== icd – Isocitrate dehydrogenase [NADP] in Haloferax volcanii [D4GU92] ==

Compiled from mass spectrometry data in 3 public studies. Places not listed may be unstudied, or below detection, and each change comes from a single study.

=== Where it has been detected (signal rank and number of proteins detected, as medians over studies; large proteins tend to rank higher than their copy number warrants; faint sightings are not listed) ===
• cultured cells [no. 58 of 2100 (2 studies, 50 to 66)]

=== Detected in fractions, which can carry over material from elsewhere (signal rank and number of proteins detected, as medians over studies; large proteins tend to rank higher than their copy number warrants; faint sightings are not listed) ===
• cultured cells, soluble fraction [no. 27 of 2200 (1 study)]
• cultured cells, membranes [no. 110 of 2200 (1 study)]